Title: Proteome of human idiopathic epiretinal membranes removed by vitrectomy [1-383 of 1150]

An epiretinal membrane is a thin fibrocellular sheet that grows on the inner surface of the retina and can wrinkle the macula and distort vision. The idiopathic form arises without a known cause such as trauma or retinal detachment. Membranes peeled during surgery were lysed whole, digested with trypsin and analysed by label-free mass spectrometry.

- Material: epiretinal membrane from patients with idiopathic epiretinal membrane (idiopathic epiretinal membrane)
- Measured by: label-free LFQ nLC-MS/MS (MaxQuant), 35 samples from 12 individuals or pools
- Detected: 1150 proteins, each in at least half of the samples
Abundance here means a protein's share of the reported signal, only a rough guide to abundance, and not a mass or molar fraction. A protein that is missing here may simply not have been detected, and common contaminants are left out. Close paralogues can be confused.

rank	gene	name	share (%)
1	VIM	Vimentin	8.8
2	GFAP	Glial fibrillary acidic protein	6
3	ACTG1	Actin, cytoplasmic 2	5.3
4	LAMB2	Laminin subunit beta-2	3.9
5	ALB	Albumin	3.1
6	HSPG2	Basement membrane-specific heparan sulfate proteoglycan core protein	2.8
7	LAMC1	Laminin subunit gamma-1	2.4
8	FBN1	Fibrillin-1	2.3
9	LAMA5	Laminin subunit alpha-5	2.2
10	NID1	Nidogen-1	1.9
11	CLU	Clusterin	1.8
12	TUBA1A/TUBA3E	Tubulin alpha-1A chain	1.6
13	COL18A1	Collagen alpha-1(XVIII) chain	1.6
14	PKM	Pyruvate kinase PKM	1.3
15	GAPDH	Glyceraldehyde-3-phosphate dehydrogenase	1.3
16	COL4A4	Collagen alpha-4(IV) chain	1.2
17	ANXA2/ANXA2P2	Annexin A2	1.2
18	AGRN	Agrin	1.2
19	TNC	Tenascin	1.1
20	ENO1	Alpha-enolase	1.1
21	COL4A3	Collagen alpha-3(IV) chain	0.97
22	HBB	Hemoglobin subunit beta	0.85
23	ACTC1/ACTA1	Actin, alpha cardiac muscle 1	0.85
24	ANXA5	Annexin A5	0.76
25	TUBB4B	Tubulin beta-4B chain	0.75
26	ANXA1	Annexin A1	0.75
27	FLNA	Filamin-A	0.74
28	CRYAA	Alpha-crystallin A chain	0.65
29	CRYAB	Alpha-crystallin B chain	0.6
30	OPTC	Opticin	0.6
31	BGN	Biglycan	0.56
32	YWHAE	14-3-3 protein epsilon	0.5
33	APOE	Apolipoprotein E	0.43
34	TGM2	Protein-glutamine gamma-glutamyltransferase 2	0.43
35	SPON1	Spondin-1	0.41
36	S100A9	Protein S100-A9	0.4
37	NID2	Nidogen-2	0.39
38	SPTAN1	Spectrin alpha chain, non-erythrocytic 1	0.39
39	PRDX1	Peroxiredoxin-1	0.38
40	IGKC	Immunoglobulin kappa constant	0.38
41	DPYSL2	Dihydropyrimidinase-related protein 2	0.37
42	TGFBI	Transforming growth factor-beta-induced protein ig-h3	0.37
43	SBSPON	Somatomedin-B and thrombospondin type-1 domain-containing protein	0.37
44	S100A1	Protein S100-A1	0.36
45	EEF1A1/EEF1A1P5	Elongation factor 1-alpha 1	0.36
46	TPI1	Triosephosphate isomerase	0.35
47	LAMA2	Laminin subunit alpha-2	0.34
48	FLT1	Vascular endothelial growth factor receptor 1	0.34
49	PTGDS	Prostaglandin-H2 D-isomerase	0.33
50	COL4A5	Collagen alpha-5(IV) chain	0.33
51	IGHG1	Immunoglobulin heavy constant gamma 1	0.32
52	HSPA5	Endoplasmic reticulum chaperone BiP	0.31
53	RLBP1	Retinaldehyde-binding protein 1	0.31
54	ACTN4	Alpha-actinin-4	0.3
55	AZGP1	Zinc-alpha-2-glycoprotein	0.3
56	PRELP	Prolargin	0.29
57	YWHAZ	14-3-3 protein zeta/delta	0.28
58	ATP5F1B	ATP synthase F(1) complex subunit beta, mitochondrial	0.28
59	CKB	Creatine kinase B-type	0.27
60	HSPB1	Heat shock protein beta-1	0.27
61	HSP90B1	Endoplasmin	0.27
62	CFL1	Cofilin-1	0.26
63	PEBP1	Phosphatidylethanolamine-binding protein 1	0.26
64	HSPA8	Heat shock cognate 71 kDa protein	0.25
65	TF	Serotransferrin	0.25
66	CTSD	Cathepsin D	0.25
67	LGALS1	Galectin-1	0.24
68	PPIA	Peptidyl-prolyl cis-trans isomerase A	0.24
69	S100A8	Protein S100-A8	0.23
70	TUBB2B	Tubulin beta-2B chain	0.23
71	ALDOA	Fructose-bisphosphate aldolase A	0.23
72	SLC2A1	Solute carrier family 2, facilitated glucose transporter member 1	0.22
73	PGAM1	Phosphoglycerate mutase 1	0.22
74	CANX	Calnexin	0.22
75	VTN	Vitronectin	0.22
76	TPM1	Tropomyosin alpha-1 chain	0.21
77	SLC1A3	Excitatory amino acid transporter 1	0.21
78	PGK1	Phosphoglycerate kinase 1	0.21
79	CALR	Calreticulin	0.21
80	DPYSL3	Dihydropyrimidinase-related protein 3	0.2
81	GSN	Gelsolin	0.2
82	MYH9	Myosin-9	0.2
83	FABP5	Fatty acid-binding protein 5	0.2
84	GSTP1	Glutathione S-transferase P	0.19
85	PDIA3	Protein disulfide-isomerase A3	0.19
86	DMD	Dystrophin	0.19
87	CA2	Carbonic anhydrase 2	0.19
88	HBA1	Hemoglobin subunit alpha	0.18
89	PFN1	Profilin-1	0.18
90	S100A11	Protein S100-A11	0.18
91	JUP	Junction plakoglobin	0.18
92	HSPA1B/HSPA1A	Heat shock 70 kDa protein 1B	0.18
93	H4C1	Histone H4	0.17
94	ANXA6	Annexin A6	0.17
95	CP	Ceruloplasmin	0.17
96	P4HB	Protein disulfide-isomerase	0.17
97	PRDX6	Peroxiredoxin-6	0.17
98	PARK7	Parkinson disease protein 7	0.17
99	SPTBN1	Spectrin beta chain, non-erythrocytic 1	0.17
100	CLTC	Clathrin heavy chain 1	0.17
101	C3	Complement C3	0.16
102	IGHA1	Immunoglobulin heavy constant alpha 1	0.16
103	COL4A2	Collagen alpha-2(IV) chain	0.16
104	PRDX2	Peroxiredoxin-2	0.16
105	COL2A1	Collagen alpha-1(II) chain	0.16
106	FN1	Fibronectin	0.15
107	MYL6	Myosin light polypeptide 6	0.15
108	ITIH5	Inter-alpha-trypsin inhibitor heavy chain H5	0.15
109	H2AC14/H2AC12/H2AJ/…	Histone H2A type 1-J	0.15
110	SOD3	Extracellular superoxide dismutase [Cu-Zn]	0.15
111	ARG1	Arginase-1	0.15
112	FKBP10	Peptidyl-prolyl cis-trans isomerase FKBP10	0.14
113	CRABP1	Cellular retinoic acid-binding protein 1	0.14
114	TUBA1B	Tubulin alpha-1B chain	0.14
115	H2BC13/H2BC14/H2BC15/…	Histone H2B type 1-L	0.14
116	LDHA	L-lactate dehydrogenase A chain	0.14
117	HSP90AB1	Heat shock protein HSP 90-beta	0.14
118	ATP1A2	Sodium/potassium-transporting ATPase subunit alpha-2	0.13
119	ALDOC	Fructose-bisphosphate aldolase C	0.13
120	GNB2	Guanine nucleotide-binding protein G(I)/G(S)/G(T) subunit beta-2	0.13
121	SERPINC1	Antithrombin-III	0.13
122	SPARCL1	SPARC-like protein 1	0.13
123	PLEC	Plectin	0.13
124	GNAI2	Guanine nucleotide-binding protein G(i) subunit alpha-2	0.13
125	COL1A2	Collagen alpha-2(I) chain	0.12
126	GLUL	Glutamine synthetase	0.12
127	TXN	Thioredoxin	0.12
128	CALM1	Calmodulin	0.12
129	GPX3	Glutathione peroxidase 3	0.12
130	NCAM1	Neural cell adhesion molecule 1	0.12
131	CTSB	Cathepsin B	0.12
132	BSG	Basigin	0.12
133	SYNM	Synemin	0.12
134	CADPS	Calcium-dependent secretion activator 1	0.11
135	TUBB	Tubulin beta chain	0.11
136	GNB1	Guanine nucleotide-binding protein G(I)/G(S)/G(T) subunit beta-1	0.11
137	KRT19	Keratin, type I cytoskeletal 19	0.11
138	TINAGL1	Tubulointerstitial nephritis antigen-like	0.11
139	BCAM	Basal cell adhesion molecule	0.11
140	MYL12A/MYL12B	Myosin regulatory light chain 12A	0.11
141	ACTN1	Alpha-actinin-1	0.1
142	RTN4	Reticulon-4	0.1
143	MAP1B	Microtubule-associated protein 1B	0.1
144	AHNAK	Neuroblast differentiation-associated protein AHNAK	0.1
145	CAT	Catalase	0.099
146	ATP5F1A	ATP synthase F(1) complex subunit alpha, mitochondrial	0.098
147	CRYM	Ketimine reductase mu-crystallin	0.098
148	NDP	Norrin	0.098
149	RPS27A/UBA52/UBB/…	Ubiquitin-ribosomal protein eS31 fusion protein	0.096
150	RAB1B/RAB1C	Ras-related protein Rab-1B	0.096
151	SERPINA1	Alpha-1-antitrypsin	0.095
152	TTR	Transthyretin	0.092
153	BLMH	Bleomycin hydrolase	0.091
154	SNTB2	Beta-2-syntrophin	0.088
155	FABP7	Fatty acid-binding protein, brain	0.088
156	AMBP	Protein AMBP	0.086
157	GDI2	Rab GDP dissociation inhibitor beta	0.085
158	CMYA5	Cardiomyopathy-associated protein 5	0.084
159	RPLP2	Large ribosomal subunit protein P2	0.084
160	LMNA	Prelamin-A/C	0.082
161	TAGLN2	Transgelin-2	0.082
162	LDHB	L-lactate dehydrogenase B chain	0.08
163	EMILIN1	EMILIN-1	0.08
164	COL9A2	Collagen alpha-2(IX) chain	0.079
165	KRT7	Keratin, type II cytoskeletal 7	0.078
166	STK24	Serine/threonine-protein kinase 24	0.078
167	APOA1	Apolipoprotein A-I	0.078
168	MSN	Moesin	0.076
169	MIF	Macrophage migration inhibitory factor	0.075
170	CD9	CD9 antigen	0.075
171	VDAC1	Non-selective voltage-gated ion channel VDAC1	0.074
172	IGLC6/IGLC7	Immunoglobulin lambda constant 6	0.074
173	SOD2	Superoxide dismutase [Mn], mitochondrial	0.073
174	LTF	Lactotransferrin	0.073
175	TUBB8/TUBB8B	Tubulin beta-8 chain	0.073
176	LGALS7	Galectin-7	0.073
177	FRZB	Secreted frizzled-related protein 3	0.073
178	CD81	CD81 antigen	0.069
179	IGHG2	Immunoglobulin heavy constant gamma 2	0.069
180	ASAH1	Acid ceramidase	0.068
181	HNRNPK	Heterogeneous nuclear ribonucleoprotein K	0.067
182	PDIA6	Protein disulfide-isomerase A6	0.067
183	S100A10	Protein S100-A10	0.067
184	HSP90AA1	Heat shock protein HSP 90-alpha	0.065
185	HNRNPA2B1	Heterogeneous nuclear ribonucleoproteins A2/B1	0.064
186	PSAP	Prosaposin	0.063
187	SEPTIN2	Septin-2	0.063
188	VCP	Transitional endoplasmic reticulum ATPase	0.062
189	ITGB1	Integrin beta-1	0.062
190	CNDP2	Cytosolic non-specific dipeptidase	0.061
191	ECEL1	Endothelin-converting enzyme-like 1	0.061
192	FLNB	Filamin-B	0.06
193	NME2/NME2P1	Nucleoside diphosphate kinase B	0.06
194	BASP1	Brain acid soluble protein 1	0.059
195	RPLP1	Large ribosomal subunit protein P1	0.058
196	COL14A1	Collagen alpha-1(XIV) chain	0.057
197	FTH1	Ferritin heavy chain	0.056
198	LGALS3BP	Galectin-3-binding protein	0.056
199	CADM1	Cell adhesion molecule 1	0.055
200	ARF4	ADP-ribosylation factor 4	0.055
201	PYGL	Glycogen phosphorylase, liver form	0.054
202	AKAP12	A-kinase anchor protein 12	0.054
203	RAB7A	Ras-related protein Rab-7a	0.054
204	AQP4	Aquaporin-4	0.054
205	PPA1	Inorganic pyrophosphatase	0.053
206	TKT	Transketolase	0.053
207	MFGE8	Lactadherin	0.053
208	HSPD1	60 kDa heat shock protein, mitochondrial	0.051
209	COL12A1	Collagen alpha-1(XII) chain	0.051
210	PRDX5	Peroxiredoxin-5, mitochondrial	0.051
211	CYB5B	Cytochrome b5 type B	0.05
212	CNN3	Calponin-3	0.049
213	ATP2B4	Plasma membrane calcium-transporting ATPase 4	0.049
214	TAGLN	Transgelin	0.049
215	HLA-DRA	HLA class II histocompatibility antigen, DR alpha chain	0.049
216	MDH2	Malate dehydrogenase, mitochondrial	0.048
217	CST4	Cystatin-S	0.048
218	CHADL	Chondroadherin-like protein	0.047
219	CD59	CD59 glycoprotein	0.047
220	PPIB	Peptidyl-prolyl cis-trans isomerase B	0.047
221	S100A14	Protein S100-A14	0.047
222	SRI	Sorcin	0.046
223	CBR1	Carbonyl reductase [NADPH] 1	0.046
224	ATP1A1	Sodium/potassium-transporting ATPase subunit alpha-1	0.046
225	CPA6	Carboxypeptidase A6	0.046
226	CDC42	Cell division control protein 42 homolog	0.046
227	GPM6B	Neuronal membrane glycoprotein M6-b	0.044
228	COTL1	Coactosin-like protein	0.044
229	ANXA4	Annexin A4	0.044
230	RPSA	Small ribosomal subunit protein uS2	0.044
231	DAG1	Dystroglycan 1	0.044
232	HSPA9	Stress-70 protein, mitochondrial	0.044
233	FMOD	Fibromodulin	0.043
234	PRDX4	Peroxiredoxin-4	0.042
235	TPM4	Tropomyosin alpha-4 chain	0.041
236	WDR1	WD repeat-containing protein 1	0.04
237	ZG16B	Pancreatic adenocarcinoma up-regulated factor	0.04
238	ENO2	Gamma-enolase	0.04
239	VDAC2	Non-selective voltage-gated ion channel VDAC2	0.039
240	YWHAQ	14-3-3 protein theta	0.039
241	CLIC1	Chloride intracellular channel protein 1	0.039
242	UBA1	Ubiquitin-like modifier-activating enzyme 1	0.039
243	AMY2B/AMY2A	Alpha-amylase 2B	0.039
244	ITGAV	Integrin alpha-V	0.038
245	LYZ	Lysozyme C	0.038
246	H1-2	Histone H1.2	0.038
247	EPB41L2	Band 4.1-like protein 2	0.038
248	SMR3B	Submaxillary gland androgen-regulated protein 3B	0.038
249	ARHGDIA	Rho GDP-dissociation inhibitor 1	0.038
250	COL4A1	Collagen alpha-1(IV) chain	0.038
251	SEPTIN7	Septin-7	0.037
252	RAP1B/RAP1BL	Ras-related protein Rap-1b	0.037
253	GPI	Glucose-6-phosphate isomerase	0.037
254	YWHAB	14-3-3 protein beta/alpha	0.037
255	GDI1	Rab GDP dissociation inhibitor alpha	0.037
256	LRIT1	Leucine-rich repeat, immunoglobulin-like domain and transmembrane domain-containing protein 1	0.036
257	CUL3	Cullin-3	0.036
258	RAB6A/RAB6B	Ras-related protein Rab-6A	0.036
259	GLUD1/GLUD2	Glutamate dehydrogenase 1, mitochondrial	0.036
260	GMFB	Glia maturation factor beta	0.036
261	GANAB	Neutral alpha-glucosidase AB	0.035
262	CD44	CD44 antigen	0.035
263	EEF2	Elongation factor 2	0.035
264	RBP3	Retinol-binding protein 3	0.035
265	TGFB2	Transforming growth factor beta-2 proprotein	0.035
266	LRP1	Prolow-density lipoprotein receptor-related protein 1	0.034
267	RAB11B/RAB11A	Ras-related protein Rab-11B	0.034
268	RPS21	Small ribosomal subunit protein eS21	0.034
269	VCL	Vinculin	0.034
270	PIGR	Polymeric immunoglobulin receptor	0.033
271	FLNC	Filamin-C	0.033
272	DDAH1	N(G),N(G)-dimethylarginine dimethylaminohydrolase 1	0.032
273	PRKCSH	Glucosidase 2 subunit beta	0.032
274	APCS	Serum amyloid P-component	0.032
275	CST1	Cystatin-SN	0.032
276	DTNA	Dystrobrevin alpha	0.032
277	PAPLN	Papilin	0.032
278	YWHAG	14-3-3 protein gamma	0.032
279	IQGAP1	Ras GTPase-activating-like protein IQGAP1	0.031
280	PRDX3	Thioredoxin-dependent peroxide reductase, mitochondrial	0.031
281	HLA-A	HLA class I histocompatibility antigen, A alpha chain	0.031
282	ARF1/ARF3	ADP-ribosylation factor 1	0.031
283	RPS12	Small ribosomal subunit protein eS12	0.031
284	AHCY	Adenosylhomocysteinase	0.031
285	CAPZA2	F-actin-capping protein subunit alpha-2	0.031
286	UGDH	UDP-glucose 6-dehydrogenase	0.03
287	CAPZA1	F-actin-capping protein subunit alpha-1	0.03
288	COMT	Catechol O-methyltransferase	0.03
289	HNRNPA1L2/HNRNPA1	Heterogeneous nuclear ribonucleoprotein A1-like 2	0.03
290	PDIA4	Protein disulfide-isomerase A4	0.03
291	MDH1	Malate dehydrogenase, cytoplasmic	0.03
292	TPM3	Tropomyosin alpha-3 chain	0.029
293	CYB5R3	NADH-cytochrome b5 reductase 3	0.029
294	LAMA1	Laminin subunit alpha-1	0.029
295	TLN1	Talin-1	0.029
296	SEPTIN8	Septin-8	0.029
297	PODN	Podocan	0.029
298	NPM1	Nucleophosmin	0.029
299	GSTM3	Glutathione S-transferase Mu 3	0.029
300	CSTB	Cystatin-B	0.028
301	ST13/ST13P4/ST13P5	Hsc70-interacting protein	0.028
302	CAPN1	Calpain-1 catalytic subunit	0.028
303	THY1	Thy-1 membrane glycoprotein	0.028
304	CAP1	Adenylyl cyclase-associated protein 1	0.028
305	GPM6A	Neuronal membrane glycoprotein M6-a	0.028
306	PSMA5	Proteasome subunit alpha type-5	0.027
307	RHOC	Rho-related GTP-binding protein RhoC	0.027
308	AEBP1	Adipocyte enhancer-binding protein 1	0.027
309	DDAH2	Putative hydrolase DDAH2	0.027
310	COL8A1	Collagen alpha-1(VIII) chain	0.026
311	RAB5A	Ras-related protein Rab-5A	0.026
312	TPP1	Tripeptidyl-peptidase 1	0.026
313	FSCN1	Fascin	0.026
314	PNP	Purine nucleoside phosphorylase	0.026
315	PGRMC2	Membrane-associated progesterone receptor component 2	0.026
316	RRAS	Ras-related protein R-Ras	0.025
317	S100A13	Protein S100-A13	0.025
318	CAV1	Caveolin-1	0.025
319	LUM	Lumican	0.025
320	HLA-DRB1	HLA class II histocompatibility antigen, DRB1 beta chain	0.025
321	RPN1	Dolichyl-diphosphooligosaccharide--protein glycosyltransferase subunit 1	0.025
322	CAPZB	F-actin-capping protein subunit beta	0.024
323	LGALS3	Galectin-3	0.024
324	ALDH9A1	4-trimethylaminobutyraldehyde dehydrogenase	0.024
325	RACK1	Small ribosomal subunit protein RACK1	0.024
326	FTL	Ferritin light chain	0.024
327	NGFR	Tumor necrosis factor receptor superfamily member 16	0.024
328	CAPG	Macrophage-capping protein	0.024
329	APMAP	Adipocyte plasma membrane-associated protein	0.024
330	GSDMA	Gasdermin-A	0.024
331	SRSF7	Serine/arginine-rich splicing factor 7	0.024
332	GGCT	Gamma-glutamylcyclotransferase	0.024
333	ABI3BP	Target of Nesh-SH3	0.023
334	RAB14	Ras-related protein Rab-14	0.023
335	GGH	Gamma-glutamyl hydrolase	0.023
336	CROCC	Rootletin	0.023
337	PCYOX1	Prenylcysteine oxidase 1	0.023
338	VEGFA	Vascular endothelial growth factor A, long form	0.022
339	GSTM2	Glutathione S-transferase Mu 2	0.022
340	PEA15	Astrocytic phosphoprotein PEA-15	0.022
341	THBS1	Thrombospondin-1	0.022
342	RNH1	Ribonuclease inhibitor	0.022
343	PSMA7/PSMA8	Proteasome subunit alpha type-7	0.022
344	NIPSNAP3A	Protein NipSnap homolog 3A	0.022
345	NDRG2	Protein NDRG2	0.022
346	DYNLL1	Dynein light chain 1, cytoplasmic	0.022
347	TMT1A	Thiol S-methyltransferase TMT1A	0.022
348	VWA1	von Willebrand factor A domain-containing protein 1	0.021
349	HAL	Histidine ammonia-lyase	0.021
350	COL9A3	Collagen alpha-3(IX) chain	0.02
351	F13A1	Coagulation factor XIII A chain	0.02
352	SOD1	Superoxide dismutase [Cu-Zn]	0.02
353	NCL	Nucleolin	0.02
354	PREP	Prolyl endopeptidase	0.02
355	CAPNS1	Calpain small subunit 1	0.02
356	HNRNPD	Heterogeneous nuclear ribonucleoprotein D0	0.02
357	HSPE1	10 kDa heat shock protein, mitochondrial	0.02
358	GLO1	Lactoylglutathione lyase	0.019
359	LOXL4	Lysyl oxidase homolog 4	0.019
360	APOD	Apolipoprotein D	0.019
361	HTRA1	Serine protease HTRA1	0.019
362	ANXA11	Annexin A11	0.019
363	SKP1	S-phase kinase-associated protein 1	0.019
364	SERPINB6	Serpin B6	0.019
365	ANXA7	Annexin A7	0.019
366	ME1	NADP-dependent malic enzyme	0.019
367	ACTR3	Actin-related protein 3	0.019
368	PADI2	Protein-arginine deiminase type-2	0.019
369	SLC25A3	Solute carrier family 25 member 3	0.019
370	USP14	Ubiquitin carboxyl-terminal hydrolase 14	0.018
371	MARCKS	Myristoylated alanine-rich C-kinase substrate	0.018
372	RAC1	Ras-related C3 botulinum toxin substrate 1	0.018
373	HPX	Hemopexin	0.018
374	TTYH1	Protein tweety homolog 1	0.018
375	PSMA6	Proteasome subunit alpha type-6	0.018
376	COL1A1	Collagen alpha-1(I) chain	0.018
377	SET/SETSIP	Protein SET	0.018
378	MYH14	Myosin-14	0.018
379	FHL1	Four and a half LIM domains protein 1	0.018
380	SEPTIN11	Septin-11	0.018
381	DBI	Acyl-CoA-binding protein	0.017
382	ATP5PD	ATP synthase peripheral stalk subunit d, mitochondrial	0.017
383	C1QBP	Complement component 1 Q subcomponent-binding protein, mitochondrial	0.017

Vimentin and GFAP lead the list, pointing to glial cells, probably Müller glia, as a major cell population in these membranes. Laminins, perlecan, nidogen and collagen IV are also prominent, consistent with inner limiting membrane fragments that often come away with the peeled tissue, and fibrotic matrix proteins such as fibrillin-1, tenascin-C, TGFBI and biglycan are present as well. Albumin, hemoglobin and immunoglobulin indicate some blood or vitreous fluid in the specimens. The 35 replicates are duplicate or triplicate measurements of membranes from 12 patients, not 35 independent samples.